lec-8 (Probable galaptin lec-8), Caenorhabditis elegans

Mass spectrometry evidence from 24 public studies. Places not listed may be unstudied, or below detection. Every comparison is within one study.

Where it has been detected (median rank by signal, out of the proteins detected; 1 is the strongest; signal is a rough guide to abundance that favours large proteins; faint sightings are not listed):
- gravid adult; #180 of 3400 (1 study)
- whole body; #390 of 5100 (7 studies, 110 to 780)
- L4 larva; #670 of 3800 (2 studies, 610 to 720)
- gonad; #680 of 2500 (1 study)
- young adult; #1100 of 4900 (1 study)
- intestine; #770 of 2100 (1 study)
- whole animal; #1200 of 5000 (3 studies, 1100 to 1400)
- whole organism; #1300 of 4500 (5 studies, 230 to 2100)
- dauer larva; #1100 of 3100 (1 study)
- adult worm; #1100 of 2100 (1 study)
- larva; #1700 of 3300 (1 study)

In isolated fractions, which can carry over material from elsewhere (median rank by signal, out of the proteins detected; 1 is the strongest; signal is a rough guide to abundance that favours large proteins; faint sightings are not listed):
- whole-animal lysate, soluble fraction; #980 of 4000 (1 study)

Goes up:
- single whole adult Caenorhabditis elegans worms | adult day 10 vs adult day 1 | 4.4x (n=10)
- single whole adult Caenorhabditis elegans worms | adult day 5 vs adult day 1 | 5x (n=11)
- insoluble protein aggregates from Caenorhabditis elegans | day 6 vs day 0, wild type | 2.7x (n=3)
- soluble fraction of lysate from non-synchronized hsp-17 deletion Caenorhabditis elegans heated at 37 °C | added Sip1 vs no added chaperone | 1.6x (n=4)
- whole adult C. elegans worms | day 5 vs day 1 of adulthood, wild type | 2.3x (n=4)
- whole adult C. elegans worms | daf-2(e1370) vs wild type, both at day 15 of adulthood | 2.2x (n=4)

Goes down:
- whole 4-day-old adult Caenorhabditis elegans EG1285 unc-47p::GFP GABAergic reporter worms | 200 µg/mL silica nanoparticles vs water mock control | 2.7x (n=6)
- whole wild-type Caenorhabditis elegans worms grown on E. coli | metformin (100 mM) vs untreated, in wild-type worms | 1.5x (n=3)

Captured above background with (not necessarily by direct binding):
- oligo(dT) pull-downs from young adult vhl-1(ok161) mutant Caenorhabditis elegans worms | UV-crosslinked vs non-crosslinked oligo(dT) capture, vhl-1(ok161) mutant | quantified only in vhl-1 crosslinked (n=2)